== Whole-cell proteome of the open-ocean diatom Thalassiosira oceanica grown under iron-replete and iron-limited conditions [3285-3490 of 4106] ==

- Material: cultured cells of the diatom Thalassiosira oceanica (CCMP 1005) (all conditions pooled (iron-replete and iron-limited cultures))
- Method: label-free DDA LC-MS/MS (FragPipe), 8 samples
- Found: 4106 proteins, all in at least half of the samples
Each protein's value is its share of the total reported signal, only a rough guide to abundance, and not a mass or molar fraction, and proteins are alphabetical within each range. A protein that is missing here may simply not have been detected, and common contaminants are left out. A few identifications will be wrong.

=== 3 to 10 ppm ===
- Cytochrome c biogenesis protein Ccs1 (ccs1)
- Flap endonuclease 1 (FEN1)
- Transmembrane protein (THAOC_00018)
- Chitin-binding type-4 domain-containing protein (THAOC_00073)
- NADH:ubiquinone oxidoreductase intermediate-associated protein 30 domain-containing protein (THAOC_00251)
- DUF6824 domain-containing protein (THAOC_00379)
- Uncharacterized protein (THAOC_00916)
- Strictosidine synthase conserved region domain-containing protein (THAOC_01102)
- SET domain-containing protein (THAOC_01343)
- Pentapeptide repeat-containing protein (THAOC_01465)
- PNPLA domain-containing protein (THAOC_01748)
- Uncharacterized protein (THAOC_01989)
- Sulfotransfer_1 domain-containing protein (THAOC_02217)
- TPR_REGION domain-containing protein (THAOC_02249)
- Replication factor C C-terminal domain-containing protein (THAOC_02338)
- F5/8 type C domain-containing protein (THAOC_02706)
- Uncharacterized protein (THAOC_02794)
- UBA domain-containing protein (THAOC_03023)
- Uncharacterized protein (THAOC_03065)
- Clp R domain-containing protein (THAOC_03140)
- Tr-type G domain-containing protein (THAOC_03281)
- Uncharacterized protein (THAOC_03340)
- J domain-containing protein (THAOC_03516)
- PUA domain-containing protein (THAOC_03538)
- Mitochondrial fission process protein 1 (THAOC_04336)
- SRP54 domain-containing protein (THAOC_04633)
- Glutamate synthase domain-containing protein (THAOC_04828)
- PsbP domain-containing protein (THAOC_05058)
- Uncharacterized protein (THAOC_05094)
- Mitochondrial import inner membrane translocase subunit TIM22 (THAOC_05138)
- Sodium/metabolite cotransporter BASS4, chloroplastic (THAOC_05515)
- SGL domain-containing protein (THAOC_05598)
- PLCXc domain-containing protein (THAOC_05675)
- Uncharacterized protein (THAOC_06056)
- Uncharacterized protein (THAOC_06520)
- MATH domain-containing protein (THAOC_06603)
- Ribosome assembly factor mrt4 (THAOC_07047)
- Uncharacterized protein (THAOC_07241)
- Thiolase N-terminal domain-containing protein (THAOC_07254)
- PPIase cyclophilin-type domain-containing protein (THAOC_07516)
- Fatty acid desaturase domain-containing protein (THAOC_07576)
- 116kDa U5 small nuclear ribonucleoprotein component N-terminal domain-containing protein (THAOC_07651)
- Galactose oxidase-like Early set domain-containing protein (THAOC_07675)
- Rubredoxin-like domain-containing protein (THAOC_07837)
- PPPDE domain-containing protein (THAOC_07978)
- Fe2OG dioxygenase domain-containing protein (THAOC_08361)
- Uncharacterized protein (THAOC_08447)
- GCK domain-containing protein (THAOC_08489)
- Nuclear pore protein (THAOC_08885)
- Sulfatase domain-containing protein (THAOC_09080)
- GTP:AMP phosphotransferase, mitochondrial (THAOC_09214)
- Pantoate--beta-alanine ligase (THAOC_09375)
- Lon N-terminal domain-containing protein (THAOC_09529)
- Transcription elongation factor S-II (THAOC_09547)
- Peptidase S1 domain-containing protein (THAOC_09706)
- Plastid lipid-associated protein/fibrillin conserved domain-containing protein (THAOC_09876)
- SF3b1 domain-containing protein (THAOC_10065)
- Uncharacterized protein (THAOC_10101)
- Uncharacterized protein (THAOC_10306)
- Ion_trans domain-containing protein (THAOC_10329)
- Uncharacterized protein (THAOC_10423)
- H(+)-exporting diphosphatase (THAOC_10500)
- Bromo domain-containing protein (THAOC_10513)
- PCI domain-containing protein (THAOC_10683)
- Uncharacterized protein (THAOC_10721)
- Altered inheritance of mitochondria protein 24, mitochondrial (THAOC_10872)
- Glyco_transf_64 domain-containing protein (THAOC_10938)
- Uncharacterized protein (THAOC_10944)
- Uncharacterized protein (THAOC_10962)
- Glutathione-disulfide reductase (THAOC_11338)
- Uncharacterized protein (THAOC_11630)
- Uncharacterized protein (THAOC_11678)
- COPIIcoated_ERV domain-containing protein (THAOC_11716)
- AAA_9 domain-containing protein (THAOC_11840)
- Fungal lipase-like domain-containing protein (THAOC_11844)
- Casein kinase II subunit beta (THAOC_12060)
- Beta-glucosidase (THAOC_12267)
- Serine/threonine-protein phosphatase (THAOC_12447)
- ATP-dependent RNA helicase (THAOC_12857)
- Uncharacterized protein (THAOC_13153)
- Peptidase_M16 domain-containing protein (THAOC_13444)
- Uncharacterized protein (THAOC_13599)
- Uncharacterized protein (THAOC_13821)
- EF-hand domain-containing protein (THAOC_14170)
- Palmitoyltransferase (THAOC_14208)
- CBS domain-containing protein (THAOC_14262)
- ER membrane protein complex subunit 2 (THAOC_14484)
- Pre-mRNA-splicing factor 38 (THAOC_14727)
- peptidylprolyl isomerase (THAOC_15633)
- RRM domain-containing protein (THAOC_15808)
- Uncharacterized protein (THAOC_15817)
- AB hydrolase-1 domain-containing protein (THAOC_15938)
- HIG1 domain-containing protein (THAOC_16038)
- Uncharacterized protein (THAOC_16067)
- ANK_REP_REGION domain-containing protein (THAOC_16197)
- Ubiquinol oxidase (non-electrogenic) (THAOC_16363)
- GH16 domain-containing protein (THAOC_16542)
- Splicing factor Cactin (THAOC_16625)
- WW domain-containing protein (THAOC_16660)
- Uncharacterized protein (THAOC_16725)
- MCM AAA-lid domain-containing protein (THAOC_17150)
- Uncharacterized protein (THAOC_17283)
- Uncharacterized protein (THAOC_17707)
- Zf-C2H2_3 domain-containing protein (THAOC_17890)
- Aspartyl aminopeptidase (THAOC_17943)
- UVR domain-containing protein (THAOC_18004)
- Vacuolar protein sorting-associated protein 26 (THAOC_18063)
- SGNH_hydro domain-containing protein (THAOC_18280)
- Plastocyanin-like domain-containing protein (THAOC_18669)
- PSP proline-rich domain-containing protein (THAOC_18713)
- PTM/DIR17-like Tudor domain-containing protein (THAOC_18767)
- Uncharacterized protein (THAOC_19059)
- MPN domain-containing protein (THAOC_20248)
- AAA+ ATPase domain-containing protein (THAOC_20262)
- DnaJ homolog subfamily C member 2 (THAOC_20412)
- Uncharacterized protein (THAOC_20594)
- Uncharacterized protein (THAOC_20653)
- Uncharacterized protein (THAOC_20660)
- Ubiquitin-like domain-containing protein (THAOC_21186)
- Uncharacterized protein (THAOC_21189)
- WW domain-containing protein (THAOC_21266)
- Phospholipase/carboxylesterase/thioesterase domain-containing protein (THAOC_21332)
- Uncharacterized protein (THAOC_21413)
- CNNM transmembrane domain-containing protein (THAOC_21504)
- USP domain-containing protein (THAOC_21653)
- EST1_DNA_bind domain-containing protein (THAOC_21792)
- Uncharacterized protein (THAOC_21957)
- LSM domain-containing protein (THAOC_21966)
- Uncharacterized protein (THAOC_22122)
- Uncharacterized protein (THAOC_22262)
- Uncharacterized protein (THAOC_22608)
- SF-assemblin (THAOC_22869)
- Uncharacterized protein (THAOC_23273)
- Alcohol dehydrogenase-like C-terminal domain-containing protein (THAOC_24052)
- RING-type domain-containing protein (THAOC_24135)
- GP-PDE domain-containing protein (THAOC_24306)
- Sec1 family domain-containing protein 1 (THAOC_24670)
- Uncharacterized protein (THAOC_25536)
- Uncharacterized protein (THAOC_25628)
- Uncharacterized protein (THAOC_25639)
- SAP domain-containing protein (THAOC_25915)
- Uncharacterized protein (THAOC_26416)
- CobW/HypB/UreG nucleotide-binding domain-containing protein (THAOC_26488)
- ABC transmembrane type-1 domain-containing protein (THAOC_26694)
- ABC transmembrane type-1 domain-containing protein (THAOC_26969)
- Uncharacterized protein (THAOC_27380)
- Uncharacterized protein (THAOC_27794)
- Uncharacterized protein (THAOC_28083)
- MFS domain-containing protein (THAOC_28314)
- Uncharacterized protein (THAOC_29048)
- Uncharacterized protein (THAOC_30241)
- Rad21/Rec8-like protein N-terminal domain-containing protein (THAOC_30369)
- Cation_ATPase_N domain-containing protein (THAOC_30376)
- Peptidase S49 domain-containing protein (THAOC_30577)
- Uncharacterized protein (THAOC_30793)
- FAD_binding_3 domain-containing protein (THAOC_30980)
- Uncharacterized protein (THAOC_31026)
- CMP/dCMP-type deaminase domain-containing protein (THAOC_31258)
- EF-hand domain-containing protein (THAOC_31541)
- t-SNARE coiled-coil homology domain-containing protein (THAOC_31549)
- HTH myb-type domain-containing protein (THAOC_31745)
- UBC core domain-containing protein (THAOC_31749)
- ELMO domain-containing protein (THAOC_31896)
- MFS domain-containing protein (THAOC_32021)
- AB hydrolase-1 domain-containing protein (THAOC_32088)
- cGMP-dependent protein kinase (THAOC_32255)
- Solute-binding protein family 3/N-terminal domain-containing protein (THAOC_32294)
- Uncharacterized protein (THAOC_32650)
- PSII 6.1 kDa protein (THAOC_32900)
- Peroxisomal membrane protein MPV17 (THAOC_33102)
- J domain-containing protein (THAOC_33220)
- dTMP kinase (THAOC_33735)
- Glutamine synthetase (THAOC_33749)
- Uncharacterized protein (THAOC_34019)
- STAS domain-containing protein (THAOC_34041)
- Protein kinase domain-containing protein (THAOC_34062)
- Amine oxidase (THAOC_34088)
- Fucolectin tachylectin-4 pentraxin-1 domain-containing protein (THAOC_34178)
- ANK_REP_REGION domain-containing protein (THAOC_34438)
- Protein ENHANCED DISEASE RESISTANCE 2 C-terminal domain-containing protein (THAOC_34773)
- Helicase-associated domain-containing protein (THAOC_34882)
- Rieske domain-containing protein (THAOC_34892)
- P-type ATPase C-terminal domain-containing protein (THAOC_34933)
- Fe2OG dioxygenase domain-containing protein (THAOC_34939)
- Uncharacterized protein (THAOC_35177)
- Golgi SNAP receptor complex member 2 (THAOC_35338)
- AP complex subunit sigma (THAOC_35532)
- Elongation factor G, mitochondrial (THAOC_35738)
- BUB1 N-terminal domain-containing protein (THAOC_35752)
- Uncharacterized protein (THAOC_35759)
- Mitochondrial carrier protein (THAOC_35905)
- Uncharacterized protein (THAOC_36136)
- SCP2 domain-containing protein (THAOC_36203)
- PUB domain-containing protein (THAOC_36275)
- Vesicle tethering protein Uso1/P115-like head domain-containing protein (THAOC_36750)
- Peptidase_S9 domain-containing protein (THAOC_36794)
- Uncharacterized protein (THAOC_36837)
- RanBD1 domain-containing protein (THAOC_37044)
- Uncharacterized protein (THAOC_37113)
- Uncharacterized protein (THAOC_37133)
- COPIIcoated_ERV domain-containing protein (THAOC_37187)
- Uncharacterized protein (THAOC_37253)
- PABS domain-containing protein (THAOC_37376)
- PDZ domain-containing protein (THAOC_37759)
- MYND-type domain-containing protein (THAOC_37790)
- Iron-binding zinc finger CDGSH type domain-containing protein (THAOC_37801)